# Macaca fascicularis RAB1B Ras-related protein Rab-1B

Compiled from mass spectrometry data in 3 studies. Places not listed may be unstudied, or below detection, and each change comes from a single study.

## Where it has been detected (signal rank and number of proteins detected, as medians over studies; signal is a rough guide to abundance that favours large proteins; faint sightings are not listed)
- cerebral cortex	rank 650 of 5300 (1 study)
- spinal cord	rank 970 of 5200 (1 study)
- liver	rank 2200 of 4300 (1 study)

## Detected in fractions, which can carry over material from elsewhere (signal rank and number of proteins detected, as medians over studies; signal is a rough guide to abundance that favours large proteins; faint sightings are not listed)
- cerebral cortex, synaptosomes	rank 710 of 7900 (1 study)